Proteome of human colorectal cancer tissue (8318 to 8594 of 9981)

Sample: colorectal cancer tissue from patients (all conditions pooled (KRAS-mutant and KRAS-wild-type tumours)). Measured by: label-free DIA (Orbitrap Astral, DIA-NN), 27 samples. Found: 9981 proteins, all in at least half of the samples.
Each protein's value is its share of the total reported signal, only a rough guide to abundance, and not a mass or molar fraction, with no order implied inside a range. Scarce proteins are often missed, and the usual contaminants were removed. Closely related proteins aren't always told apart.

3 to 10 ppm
ABCA13 (ATP-binding cassette sub-family A member 13) [Q86UQ4]; ABHD15 (Protein ABHD15) [Q6UXT9]; ABTB2 (Ankyrin repeat and BTB/POZ domain-containing protein 2) [Q8N961]; ACBD7 (Acyl-CoA-binding domain-containing protein 7) [Q8N6N7]; ACD (Adrenocortical dysplasia protein homolog) [Q96AP0]; ADCY9 (Adenylate cyclase type 9) [O60503]; AMOTL1 (Angiomotin-like protein 1) [Q8IY63]; ANKHD1-EIF4EBP3 (ANKHD1-EIF4EBP3 readthrough) [H7C0V5]; ANKRD16 (Ankyrin repeat domain-containing protein 16) [Q6P6B7]; ANKRD35 (Ankyrin repeat domain-containing protein 35) [Q8N283]; APBB1 (Amyloid beta precursor protein binding family B member 1) [O00213]; APOBEC3B (DNA dC->dU-editing enzyme APOBEC-3B) [Q9UH17]; ARL14EP (ARL14 effector protein) [Q8N8R7]; ARNT (Aryl hydrocarbon receptor nuclear translocator) [P27540]; ASAP3 (Arf-GAP with SH3 domain, ANK repeat and PH domain-containing protein 3) [Q8TDY4]; ATAD2B (ATPase family AAA domain-containing protein 2B) [Q9ULI0]; ATR (Serine/threonine-protein kinase ATR) [Q13535]; AXL (Tyrosine-protein kinase receptor UFO) [P30530]; BACE2 (Beta-secretase 2) [Q9Y5Z0]; BCL11A (BCL11 transcription factor A) [Q9H165]; BCL9 (B-cell CLL/lymphoma 9 protein) [O00512]; BLNK (B-cell linker protein) [Q8WV28].
BSCL2 (Seipin) [Q96G97]; C1orf21 (Uncharacterized protein C1orf21) [Q9H246]; C5orf24 (UPF0461 protein C5orf24) [Q7Z6I8]; CADPS (Calcium-dependent secretion activator 1) [Q9ULU8]; CALHM6 (Calcium homeostasis modulator protein 6) [Q5R3K3]; CAMSAP1 (Calmodulin-regulated spectrin-associated protein 1) [Q5T5Y3]; CAMSAP2 (Calmodulin-regulated spectrin-associated protein 2) [Q08AD1]; CAPN6 (Calpain-6) [Q9Y6Q1]; CCDC102A (Coiled-coil domain-containing protein 102A) [Q96A19]; CCDC126 (Coiled-coil domain-containing protein 126) [Q96EE4]; CCDC65 (Dynein regulatory complex subunit 2) [Q8IXS2]; CCN1 (CCN family member 1) [O00622]; CCNC (Cyclin-C) [P24863]; CCNT2 (Cyclin-T2) [O60583]; CCP110 (Centriolar coiled-coil protein of 110 kDa) [O43303]; CCR1 (C-C chemokine receptor type 1) [P32246]; CD33 (Myeloid cell surface antigen CD33) [P20138]; CD79A (B-cell antigen receptor complex-associated protein alpha chain) [P11912]; CDAN1 (Codanin-1) [Q8IWY9]; CDCA3 (Cell division cycle-associated protein 3) [Q99618]; CDCA5 (Sororin) [Q96FF9]; CDCA7 (Cell division cycle-associated protein 7) [Q9BWT1].
CDK2AP1 (Cyclin-dependent kinase 2-associated protein 1) [O14519]; CEP57 (Centrosomal protein of 57 kDa) [Q86XR8]; CHSY1 (Chondroitin sulfate synthase 1) [Q86X52]; CIR1 (Corepressor interacting with RBPJ 1) [Q86X95]; CNNM2 (Metal transporter CNNM2) [Q9H8M5]; COL6A5 (Collagen alpha-5(VI) chain) [A8TX70]; CPEB2 (Cytoplasmic polyadenylation element-binding protein 2) [Q7Z5Q1]; CRACDL (CRACD-like protein) [Q6NV74]; CSGALNACT2 (Chondroitin sulfate N-acetylgalactosaminyltransferase 2) [Q8N6G5]; CSNK1G1 (Casein kinase I isoform gamma-1) [Q9HCP0]; CSNK1G3 (Casein kinase I isoform gamma-3) [Q9Y6M4]; CUEDC2 (CUE domain-containing protein 2) [Q9H467]; CXCL12 (Stromal cell-derived factor 1) [P48061]; DAAM2 (Disheveled-associated activator of morphogenesis 2) [Q86T65]; DCHS1 (Protocadherin-16) [Q96JQ0]; DDHD1 (Phospholipase DDHD1) [Q8NEL9]; DDO (D-aspartate oxidase) [Q99489]; DEPDC5 (GATOR1 complex protein DEPDC5) [O75140]; DMPK (Myotonin-protein kinase) [Q09013]; DNAJC15 (DnaJ homolog subfamily C member 15) [Q9Y5T4]; DPH3 (Diphthamide biosynthesis protein 3) [Q96FX2]; DTD2 (D-aminoacyl-tRNA deacylase 2) [Q96FN9].
DUSP11 (RNA/RNP complex-1-interacting phosphatase) [O75319]; ELF2 (ETS-related transcription factor Elf-2) [Q15723]; ELL (RNA polymerase II elongation factor ELL) [P55199]; EMC9 (ER membrane protein complex subunit 9) [Q9Y3B6]; EMID1 (EMI domain containing 1) [B0QYK5]; ENTR1 (Endosome-associated-trafficking regulator 1) [Q96C92]; ERCC4 (DNA repair endonuclease XPF) [Q92889]; ERO1B (ERO1-like protein beta) [Q86YB8]; ETV3 (ETS translocation variant 3) [P41162]; EXT1 (Exostosin-1) [Q16394]; FAM117B (Protein FAM117B) [Q6P1L5]; FAM13A (Protein FAM13A) [O94988]; FANCD2 (Fanconi anemia group D2 protein) [Q9BXW9]; FBRS (Probable fibrosin-1) [Q9HAH7]; FGFBP1 (Fibroblast growth factor-binding protein 1) [Q14512]; FLVCR1 (Choline/ethanolamine transporter FLVCR1) [Q9Y5Y0]; FRRS1 (Ferric-chelate reductase 1) [Q6ZNA5]; FURIN (Furin) [P09958]; GABPB1 (GA-binding protein subunit beta-1) [Q06547]; GJB1 (Gap junction beta-1 protein) [P08034]; GNA12 (Guanine nucleotide-binding protein subunit alpha-12) [Q03113]; GP9 (Platelet glycoprotein IX) [P14770].
GPAT4 (Glycerol-3-phosphate acyltransferase 4) [Q86UL3]; GPS2 (G protein pathway suppressor 2) [Q13227]; GPSM1 (G-protein-signaling modulator 1) [Q86YR5]; GTPBP8 (GTP-binding protein 8) [Q8N3Z3]; HAUS1 (HAUS augmin-like complex subunit 1) [Q96CS2]; HAUS2 (HAUS augmin-like complex subunit 2) [Q9NVX0]; HAVCR2 (Hepatitis A virus cellular receptor 2) [Q8TDQ0]; HCFC2 (Host cell factor 2) [Q9Y5Z7]; HDAC10 (Polyamine deacetylase HDAC10) [Q969S8]; HEATR6 (HEAT repeat-containing protein 6) [Q6AI08]; HEMK2 (Methyltransferase HEMK2) [Q9Y5N5]; HMG20B (SWI/SNF-related matrix-associated actin-dependent regulator of chromatin subfamily E member 1-related) [Q9P0W2]; HNF4G (Hepatocyte nuclear factor 4-gamma) [Q14541]; HOXB13 (Homeobox protein Hox-B13) [Q92826]; ID1 (DNA-binding protein inhibitor ID-1) [P41134]; IDS (Iduronate 2-sulfatase) [P22304]; IFT172 (Intraflagellar transport protein 172 homolog) [Q9UG01]; IFT22 (Intraflagellar transport protein 22 homolog) [Q9H7X7]; IFT52 (Intraflagellar transport protein 52 homolog) [Q9Y366]; IFT80 (Intraflagellar transport protein 80 homolog) [Q9P2H3]; IL17RA (Interleukin-17 receptor A) [Q96F46]; ING2 (Inhibitor of growth protein 2) [Q9H160].
ING3 (Inhibitor of growth protein 3) [Q9NXR8]; ING5 (Inhibitor of growth protein 5) [Q8WYH8]; IRF5 (Interferon regulatory factor 5) [Q13568]; IRF8 (Interferon regulatory factor 8) [Q02556]; JOSD2 (Josephin-2) [Q8TAC2]; K7EQZ3 (BPTI/Kunitz inhibitor domain-containing protein); KAT2A (Histone acetyltransferase KAT2A) [Q92830]; KBTBD4 (Kelch repeat and BTB domain-containing protein 4) [Q9NVX7]; KIAA1755 (Uncharacterized protein KIAA1755) [Q5JYT7]; KIF18B (Kinesin-like protein KIF18B) [Q86Y91]; L3MBTL3 (Lethal(3)malignant brain tumor-like protein 3) [Q96JM7]; LCAT (Phosphatidylcholine-sterol acyltransferase) [P04180]; LRIF1 (Ligand-dependent nuclear receptor-interacting factor 1) [Q5T3J3]; LURAP1L (Leucine rich adaptor protein 1-like) [Q8IV03]; MAB21L2 (Protein mab-21-like 2) [Q9Y586]; MACROD2 (ADP-ribose glycohydrolase MACROD2) [A1Z1Q3]; MAP2K5 (Dual specificity mitogen-activated protein kinase kinase 5) [Q13163]; MARVELD3 (MARVEL domain-containing protein 3) [Q96A59]; MAST3 (Microtubule-associated serine/threonine-protein kinase 3) [O60307]; MCEMP1 (Mast cell-expressed membrane protein 1) [Q8IX19]; MED19 (Mediator of RNA polymerase II transcription subunit 19) [A0JLT2]; MFSD8 (Major facilitator superfamily domain-containing protein 8) [Q8NHS3].
MGAM2 (Probable maltase-glucoamylase 2) [Q2M2H8]; MKNK1 (MAP kinase-interacting serine/threonine-protein kinase 1) [Q9BUB5]; MMADHC (Cobalamin trafficking protein CblD) [Q9H3L0]; MMP11 (Stromelysin-3) [P24347]; MOCOS (Molybdenum cofactor sulfurase) [Q96EN8]; MR1 (Major histocompatibility complex class I-related protein 1) [Q95460]; MRPL33 (Large ribosomal subunit protein bL33m) [O75394]; MS4A6A (Membrane-spanning 4-domains subfamily A member 6A) [Q9H2W1]; MSANTD2 (Myb/SANT-like DNA-binding domain-containing protein 2) [Q6P1R3]; MSL2 (E3 ubiquitin-protein ligase MSL2) [Q9HCI7]; MT1E (Metallothionein-1E) [P04732]; MTCL2 (Microtubule cross-linking factor 2) [O94964]; MTMR9 (Myotubularin-related protein 9) [Q96QG7]; MTNAP1 (Mitochondrial nucleoid-associated protein 1) [Q9BSJ5]; MTSS1 (Protein MTSS 1) [O43312]; MYH1 (Myosin-1) [P12882]; MYO10 (Unconventional myosin-X) [Q9HD67]; NAA40 (N-alpha-acetyltransferase 40) [Q86UY6]; NAA80 (N-alpha-acetyltransferase 80) [Q93015]; NARF (Nuclear prelamin A recognition factor) [Q9UHQ1]; NBR1 (Next to BRCA1 gene 1 protein) [Q14596]; NCAM2 (Neural cell adhesion molecule 2) [O15394].
NDFIP2 (NEDD4 family-interacting protein 2) [Q9NV92]; NEDD9 (Enhancer of filamentation 1) [Q14511]; NSL1 (Kinetochore-associated protein NSL1 homolog) [Q96IY1]; NXT2 (NTF2-related export protein 2) [Q9NPJ8]; PARD3B (Partitioning defective 3 homolog B) [Q8TEW8]; PCBP3 (Poly(rC)-binding protein 3) [P57721]; PCGF2 (Polycomb group RING finger protein 2) [P35227]; PCGF6 (Polycomb group RING finger protein 6) [Q9BYE7]; PCNX1 (Pecanex-like protein 1) [Q96RV3]; PCSK9 (Proprotein convertase subtilisin/kexin type 9) [Q8NBP7]; PDSS1 (All trans-polyprenyl-diphosphate synthase PDSS1) [Q5T2R2]; PEX16 (Peroxisomal membrane protein PEX16) [Q9Y5Y5]; PEX7 (Peroxisomal targeting signal 2 receptor) [O00628]; PGAP1 (GPI inositol-deacylase) [Q75T13]; PHF20L1 (PHD finger protein 20-like protein 1) [A8MW92]; PIP5K1A (Phosphatidylinositol 4-phosphate 5-kinase type-1 alpha) [Q99755]; PJA1 (E3 ubiquitin-protein ligase Praja-1) [Q8NG27]; PKD2 (Polycystin-2) [Q13563]; PLAT (Tissue-type plasminogen activator) [P00750]; PLAU (Urokinase-type plasminogen activator) [P00749]; PLEKHJ1 (Pleckstrin homology domain-containing family J member 1) [Q9NW61]; POLE2 (DNA polymerase epsilon subunit 2) [P56282].
POLR3GL (DNA-directed RNA polymerase III subunit RPC7-like) [Q9BT43]; PPP1R3G (Protein phosphatase 1 regulatory subunit 3G) [B7ZBB8]; PRDM15 (PR domain zinc finger protein 15) [P57071]; PRKAA2 (5'-AMP-activated protein kinase catalytic subunit alpha-2) [P54646]; PRMT2 (Protein arginine N-methyltransferase 2) [P55345]; PRODH (Proline dehydrogenase 1, mitochondrial) [O43272]; PROSER2 (Proline and serine-rich protein 2) [Q86WR7]; PRPF40B (Pre-mRNA-processing factor 40 homolog B) [Q6NWY9]; PRR14L (Protein PRR14L) [Q5THK1]; PTPRO (Receptor-type tyrosine-protein phosphatase O) [Q16827]; PTPRS (Receptor-type tyrosine-protein phosphatase S) [Q13332]; PUS10 (tRNA pseudouridine synthase Pus10) [Q3MIT2]; PUS3 (tRNA pseudouridine(38/39) synthase) [Q9BZE2]; PUSL1 (tRNA pseudouridine synthase-like 1) [Q8N0Z8]; PWWP2A (PWWP domain-containing protein 2A) [Q96N64]; RALGPS2 (Ras-specific guanine nucleotide-releasing factor RalGPS2) [Q86X27]; RBM23 (Probable RNA-binding protein 23) [Q86U06]; RFLNB (Refilin-B) [Q8N5W9]; RHCE/RHD (Blood group Rh(CE) polypeptide) [P18577]; RIMS1 (Regulating synaptic membrane exocytosis protein 1) [Q86UR5]; RNF121 (E3 ubiquitin ligase RNF121) [Q9H920]; RNF139 (E3 ubiquitin-protein ligase RNF139) [Q8WU17].
RP9 (Retinitis pigmentosa 9 protein) [Q8TA86]; RPP25L (Ribonuclease P protein subunit p25-like protein) [Q8N5L8]; RPS19BP1 (Active regulator of SIRT1) [Q86WX3]; RPUSD4 (Pseudouridylate synthase RPUSD4, mitochondrial) [Q96CM3]; RTN2 (Reticulon-2) [O75298]; RYR2 (Ryanodine receptor 2) [Q92736]; S100A3 (Protein S100-A3) [P33764]; SAPCD2 (Suppressor APC domain-containing protein 2) [Q86UD0]; SCG3 (Secretogranin-3) [Q8WXD2]; SCIMP (SLP adapter and CSK-interacting membrane protein) [Q6UWF3]; SECISBP2L (Selenocysteine insertion sequence-binding protein 2-like) [Q93073]; SEMA3B (Semaphorin-3B) [Q13214]; SENP1 (Sentrin-specific protease 1) [Q9P0U3]; SESN1 (Sestrin-1) [Q9Y6P5]; SHANK1 (SH3 and multiple ankyrin repeat domains protein 1) [Q9Y566]; SLAMF7 (SLAM family member 7) [Q9NQ25]; SLBP (Histone RNA hairpin-binding protein) [Q14493]; SLC25A44 (Solute carrier family 25 member 44) [Q96H78]; SLC25A51 (Mitochondrial nicotinamide adenine dinucleotide transporter SLC25A51) [Q9H1U9]; SLC37A4 (Glucose-6-phosphate exchanger SLC37A4) [O43826]; SLC9A9 (Sodium/hydrogen exchanger 9) [Q8IVB4]; SMG6 (Telomerase-binding protein EST1A) [Q86US8].
SMUG1 (Single-strand selective monofunctional uracil DNA glycosylase) [Q53HV7]; SMYD2 (N-lysine methyltransferase SMYD2) [Q9NRG4]; SNX13 (Sorting nexin-13) [Q9Y5W8]; SP140 (Nuclear body protein SP140) [Q13342]; SPATA18 (Mitochondria-eating protein) [Q8TC71]; SPDL1 (Protein Spindly) [Q96EA4]; SREK1IP1 (Protein SREK1IP1) [Q8N9Q2]; STK11 (Serine/threonine-protein kinase STK11) [Q15831]; STS (Steryl-sulfatase) [P08842]; STX11 (Syntaxin-11) [O75558]; SURF2 (Surfeit locus protein 2) [Q15527]; SYNGR1 (Synaptogyrin-1) [O43759]; TADA2B (Transcriptional adapter 2-beta) [Q86TJ2]; TAF8 (Transcription initiation factor TFIID subunit 8) [Q7Z7C8]; TENT2 (Poly(A) RNA polymerase GLD2) [Q6PIY7]; TENT4B (Terminal nucleotidyltransferase 4B) [Q8NDF8]; TFPI (Tissue factor pathway inhibitor) [P10646]; TGFBR1 (TGF-beta receptor type-1) [P36897]; TGFBR2 (TGF-beta receptor type-2) [P37173]; THAP12 (52 kDa repressor of the inhibitor of the protein kinase) [O43422]; TMCO3 (Transmembrane and coiled-coil domain-containing protein 3) [Q6UWJ1]; TMEM164 (Transmembrane protein 164) [Q5U3C3].
TMEM259 (Membralin) [Q4ZIN3]; TMEM35A (Novel acetylcholine receptor chaperone) [Q53FP2]; TMEM41A (Transmembrane protein 41A) [Q96HV5]; TMEM98 (Transmembrane protein 98) [Q9Y2Y6]; TNFAIP8L1 (Tumor necrosis factor alpha-induced protein 8-like protein 1) [Q8WVP5]; TNK1 (Non-receptor tyrosine-protein kinase TNK1) [Q13470]; TNRC6C (Trinucleotide repeat-containing gene 6C protein) [Q9HCJ0]; TRAF3IP2 (E3 ubiquitin ligase TRAF3IP2) [O43734]; TRB (T cell receptor beta chain MC.7.G5) [P0DTU4]; TSR3 (18S rRNA aminocarboxypropyltransferase) [Q9UJK0]; TTC39C (Tetratricopeptide repeat protein 39C) [Q8N584]; TTPAL (Alpha-tocopherol transfer protein-like) [Q9BTX7]; TULP3 (Tubby-related protein 3) [O75386]; TYMS (Thymidylate synthase) [P04818]; UBN2 (Ubinuclein-2) [Q6ZU65]; UGCG (Ceramide glucosyltransferase) [Q16739]; UGT1A6 (UDP-glucuronosyltransferase 1A6) [P19224]; UPF3A (Regulator of nonsense transcripts 3A) [Q9H1J1]; UQCC4 (Ubiquinol-cytochrome c reductase complex assembly factor 4) [Q4G0I0]; USP33 (Ubiquitin carboxyl-terminal hydrolase 33) [Q8TEY7]; VHL (von Hippel-Lindau disease tumor suppressor) [P40337]; VNN1 (Pantetheinase) [O95497].
WDR19 (WD repeat-containing protein 19) [Q8NEZ3]; WDSUB1 (WD repeat, SAM and U-box domain-containing protein 1) [Q8N9V3]; WRN (Bifunctional 3'-5' exonuclease/ATP-dependent helicase WRN) [Q14191]; WWC3 (Protein WWC3) [Q9ULE0]; YEATS2 (YEATS domain-containing protein 2) [Q9ULM3]; ZC3H8 (Zinc finger CCCH domain-containing protein 8) [Q8N5P1]; ZCCHC17 (Zinc finger CCHC domain-containing protein 17) [Q9NP64]; ZCCHC24 (Zinc finger CCHC domain-containing protein 24) [Q8N2G6]; ZFYVE26 (Zinc finger FYVE domain-containing protein 26) [Q68DK2]; ZNF451 (E3 SUMO-protein ligase ZNF451) [Q9Y4E5]; ZNF593 (Zinc finger protein 593) [O00488]; ZNF629 (Zinc finger protein 629) [Q9UEG4]; ZNF644 (Zinc finger protein 644) [Q9H582].